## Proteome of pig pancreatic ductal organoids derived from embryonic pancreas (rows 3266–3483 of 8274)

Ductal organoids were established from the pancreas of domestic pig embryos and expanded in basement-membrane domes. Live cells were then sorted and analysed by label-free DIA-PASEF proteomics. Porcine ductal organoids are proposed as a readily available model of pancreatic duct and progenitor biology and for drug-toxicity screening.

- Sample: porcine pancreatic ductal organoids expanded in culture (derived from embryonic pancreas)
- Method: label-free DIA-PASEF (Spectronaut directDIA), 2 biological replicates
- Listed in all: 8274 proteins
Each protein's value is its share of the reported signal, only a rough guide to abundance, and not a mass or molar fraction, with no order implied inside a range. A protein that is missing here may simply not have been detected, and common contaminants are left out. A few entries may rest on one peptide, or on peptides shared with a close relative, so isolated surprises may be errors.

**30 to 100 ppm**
- ACOT13, Acyl-CoA thioesterase 13
- AGPAT1, 1-acylglycerol-3-phosphate O-acyltransferase 1
- AGPAT5, 1-acylglycerol-3-phosphate O-acyltransferase 5
- AGTRAP, Angiotensin II receptor associated protein
- AKAP1, A kinase anchor protein 1
- ALG9, Mannosyltransferase
- ANKS1A, Ankyrin repeat and SAM domain-containing protein 1A
- AP1G2, AP-1 complex subunit gamma
- ARHGAP35, Rho GTPase-activating protein 35
- ARHGEF16, Rho guanine nucleotide exchange factor 16
- ARHGEF40, Rho guanine nucleotide exchange factor 40
- ARID1A, AT-rich interaction domain 1A
- ATG7, Ubiquitin-like modifier-activating enzyme ATG7
- AVEN, Apoptosis and caspase activation inhibitor
- B3GNT3, Hexosyltransferase
- BROX, BRO1 domain-containing protein BROX
- CA12, Carbonic anhydrase
- CAMK2G, calcium/calmodulin-dependent protein kinase
- CBLL1, E3 ubiquitin-protein ligase Hakai
- CCDC43, Coiled-coil domain-containing protein 43
- CDC27, Cell division cycle protein 27 homolog
- CDC34, Cell division cycle 34, ubiqiutin conjugating enzyme
- CDC42EP4, CDC42 effector protein 4
- CDK17, Cyclin dependent kinase 17
- CENPE, Centromere protein E
- CETN2, Centrin 2
- CFD, Complement factor D
- CGGBP1, CGG triplet repeat-binding protein 1
- CHTOP, Chromatin target of PRMT1
- CIB1, Calcium and integrin-binding protein 1
- CLASP2, Cytoplasmic linker associated protein 2
- CMTM4, CKLF like MARVEL transmembrane domain containing 4
- COA6, Cytochrome c oxidase assembly factor 6
- COA7, Cytochrome c oxidase assembly factor 7
- COG6, Conserved oligomeric Golgi complex subunit 6
- COMMD3, COMM domain-containing protein 3
- COMMD5, COMM domain-containing protein 5
- COX15, Cytochrome c oxidase assembly homolog COX15
- COX7B, Cytochrome c oxidase subunit 7B, mitochondrial
- CPNE2, Copine 2
- CTR9, CTR9 homolog, Paf1/RNA polymerase II complex component
- CTTNBP2NL, CTTNBP2 N-terminal like
- CWC27, Spliceosome-associated protein CWC27 homolog
- CWF19L1, CWF19-like protein 1
- CYRIA, CYFIP-related Rac1 interactor A
- CYTH2, Cytohesin-2
- DHX30, ATP-dependent RNA helicase DHX30
- DHX57, DExH-box helicase 57
- DMAC2L, ATP synthase subunit s, mitochondrial isoform X1
- DNAJC17, DnaJ heat shock protein family (Hsp40) member C17
- DNMT1, DNA (cytosine-5)-methyltransferase
- DNTTIP2, Deoxynucleotidyltransferase terminal interacting protein 2
- DOCK6, Dedicator of cytokinesis 6
- DOHH, Deoxyhypusine hydroxylase
- DPF2, Double PHD fingers 2
- DPH5, diphthine methyl ester synthase
- DPYD, Dihydropyrimidine dehydrogenase [NADP(+)]
- DTD1, D-aminoacyl-tRNA deacylase
- EGFR, Receptor protein-tyrosine kinase
- EIF4E2, Eukaryotic translation initiation factor 4E family member 2
- EPHX2, Bifunctional epoxide hydrolase 2
- EXOC3, Exocyst complex component 3
- FECH, Ferrochelatase
- FMNL2, Formin like 2
- FYTTD1, UAP56-interacting factor
- GATAD2A, GATA zinc finger domain containing 2A
- GDPGP1, GDP-D-glucose phosphorylase 1
- GIPC1, GIPC PDZ domain containing family member 1
- GNL3, Guanine nucleotide-binding protein-like 3
- GOLGA3, Golgin A3
- HDHD2, Haloacid dehalogenase-like hydrolase domain-containing protein 2
- HMOX1, Heme oxygenase 1
- HOOK1, Hook microtubule tethering protein 1
- HTT, Huntingtin
- IL1RAP, Interleukin 1 receptor accessory protein
- INTS7, Integrator complex subunit 7
- IPO11, Importin 11
- ISG15, ISG15 ubiquitin like modifier
- ITCH, E3 ubiquitin-protein ligase
- ITSN2, Intersectin 2
- KDM3B, Lysine-specific demethylase
- KDM5C, Lysine-specific demethylase 5C
- KDSR, 3-dehydrosphinganine reductase
- LIMS1, LIM zinc-binding domain-containing protein
- LONP2, Lon protease homolog 2, peroxisomal
- LPCAT1, Lysophosphatidylcholine acyltransferase 1
- LRRC8A, Leucine rich repeat containing 8 VRAC subunit A
- LYRM1, LYR motif containing 1
- MAP7D1, MAP7 domain containing 1
- MAPK9, Stress-activated protein kinase JNK
- MAVS, Mitochondrial antiviral signaling protein
- MCAT, Malonyl-CoA-acyl carrier protein transacylase
- MED23, Mediator of RNA polymerase II transcription subunit 23
- MFAP1, Microfibril associated protein 1
- MKI67, Marker of proliferation Ki-67
- MOB2, MOB kinase activator 2
- MPHOSPH10, U3 small nucleolar ribonucleoprotein protein MPP10
- MPRIP, Myosin phosphatase Rho interacting protein
- MRPL10, Large ribosomal subunit protein uL10m
- MRPL3, Large ribosomal subunit protein uL3m
- MRPL55, Mitochondrial ribosomal protein L55
- MRPL58, Large ribosomal subunit protein mL62
- MRPS10, Small ribosomal subunit protein uS10m
- MRPS17, 28S ribosomal protein S17, mitochondrial
- MRPS24, 28S ribosomal protein S24, mitochondrial
- MRRF, Mitochondrial ribosome recycling factor
- MT-ND1, NADH-ubiquinone oxidoreductase chain 1
- MYO9B, Myosin IXB
- NAA35, N-alpha-acetyltransferase 35, NatC auxiliary subunit
- NCBP3, Nuclear cap-binding protein subunit 3
- NCK1, Cytoplasmic protein
- NCKIPSD, NCK interacting protein with SH3 domain
- NDC1, Nucleoporin NDC1
- NDUFAF4, NADH dehydrogenase [ubiquinone] 1 alpha subcomplex assembly factor 4
- NDUFS4, NADH dehydrogenase [ubiquinone] iron-sulfur protein 4, mitochondrial
- NECTIN1, Nectin-1
- NF1, Neurofibromin 1
- NOC3L, Nucleolar complex protein 3 homolog
- NOC4L, Nucleolar complex associated 4 homolog
- NOL11, Nucleolar protein 11
- NOTCH1, Neurogenic locus notch homolog protein 1
- NQO2, N-ribosyldihydronicotinamide:quinone reductase 2
- NRDC, Nardilysin convertase
- NTAN1, Protein N-terminal asparagine amidohydrolase
- NUFIP2, Nuclear FMR1 interacting protein 2
- OARD1, O-acyl-ADP-ribose deacylase 1
- OR10D3, Olfactory receptor family 10 subfamily D member 3
- PALLD, Palladin isoform X4
- PAPSS2, 3'-phosphoadenosine 5'-phosphosulfate synthase 2
- PDK3, Protein-serine/threonine kinase
- PFKFB2, 6-phosphofructo-2-kinase/fructose-2,6-bisphosphatase 2
- PHF13, PHD finger protein 13
- PIP4K2A, Phosphatidylinositol 5-phosphate 4-kinase type-2 alpha
- PKP1, Plakophilin 1
- PNPLA7, Patatin like phospholipase domain containing 7
- POGLUT2, Protein O-glucosyltransferase 2
- POU2F1, POU domain, class 2, transcription factor 1
- PPFIBP1, PPFIA binding protein 1
- PPHLN1, Periphilin 1
- PRKCD, protein kinase C
- PRRC2A, BAT2 N-terminal domain-containing protein
- PSMB10, Proteasome subunit beta
- PTPRF, protein-tyrosine-phosphatase
- RAB33B, RAB33B, member RAS onco family
- RAB43, RAB43, member RAS onco family
- RASSF3, Ras association domain family member 3
- RASSF7, Ras association domain family member 7
- RBM12, RNA binding motif protein 12
- RBM26, RNA binding motif protein 26
- RBM7, RNA binding motif protein 7
- RDH13, Retinol dehydrogenase 13
- REEP6, Receptor expression-enhancing protein 6
- RHBDF2, Inactive rhomboid protein
- RNASEK, Ribonuclease K
- RNASET2, Ribonuclease T2
- RNF220, Ring finger protein 220
- RP2, Protein XRP2
- RRAGA, Ras-related GTP-binding protein
- RSRC2, Arginine/serine-rich coiled-coil protein 2
- SCAF11, SR-related CTD associated factor 11
- SCAF8, SR-related CTD associated factor 8
- SCFD2, Sec1 family domain containing 2
- SH3PXD2B, SH3 and PX domains 2B
- SHMT1, Serine hydroxymethyltransferase
- SIL1, Nucleotide exchange factor SIL1
- SIRT2, NAD-dependent protein deacetylase sirtuin-2
- SLC25A23, Solute carrier family 25 member 23
- SLC4A1AP, Solute carrier family 4 member 1 adaptor protein
- SMAP1, Small ArfGAP 1
- SMPD4, Sphingomyelin phosphodiesterase 4
- SNTB1, Syntrophin beta 1
- SORBS1, Sorbin and SH3 domain containing 1
- ST14, Suppression of tumorigenicity 14
- STK25, non-specific serine/threonine protein kinase
- STRBP, Spermatid perinuclear RNA-binding protein
- SUPT5H, Transcription elongation factor SPT5
- SYNJ2, phosphoinositide 5-phosphatase
- TBK1, TANK binding kinase 1
- TDRD3, Tudor domain-containing protein 3
- THOC5, THO complex 5
- THOC6, THO complex 6
- TIMM21, Mitochondrial import inner membrane translocase subunit Tim21
- TIMM29, Translocase of inner mitochondrial membrane 29
- TMEM209, Transmembrane protein 209
- TMEM30A, Cell cycle control protein
- TMTC3, dolichyl-phosphate-mannose--protein mannosyltransferase
- TOMM7, Mitochondrial import receptor subunit TOM7 homolog
- TPMT, Thiopurine S-methyltransferase
- TRA2A, Transformer 2 alpha homolog
- TRABD, TraB domain containing
- TRAF2, TNF receptor-associated factor
- TRAM1, Translocating chain-associated membrane protein 1
- TRPM4, Transient receptor potential cation channel subfamily M member 4
- TSC22D2, TSC22 domain family member 2
- TSNAX, Translin-associated protein X
- TXLNA, Taxilin alpha
- UACA, Uveal autoantigen with coiled-coil domains and ankyrin repeats
- UBE2E3, Ubiquitin conjugating enzyme E2 E3
- UBE2H, E2 ubiquitin-conjugating enzyme
- UBE2O, Ubiquitin conjugating enzyme E2 O
- UBE4B, Ubiquitin conjugation factor E4
- UHRF2, E3 ubiquitin-protein ligase UHRF
- UQCC2, Mitochondrial nucleoid factor 1
- URI1, URI1 prefoldin like chaperone
- USP24, Ubiquitin specific peptidase 24
- USP3, ubiquitinyl hydrolase 1
- VKORC1, vitamin-K-epoxide reductase (warfarin-sensitive)
- VPS35L, VPS35 endosomal protein-sorting factor-like
- WDR11, WD repeat domain 11
- WDR3, WD repeat domain 3
- WDR4, WD repeat domain 4
- XAB2, XPA binding protein 2
- XRCC1, X-ray repair cross complementing 1
- XRN1, 5'-3' exoribonuclease 1
- YIPF3, Protein YIPF3
- ZBTB7A, Zinc finger and BTB domain containing 7A
- ZFYVE16, Zinc finger FYVE domain-containing protein 16
- ZNF598, RING-type E3 ubiquitin transferase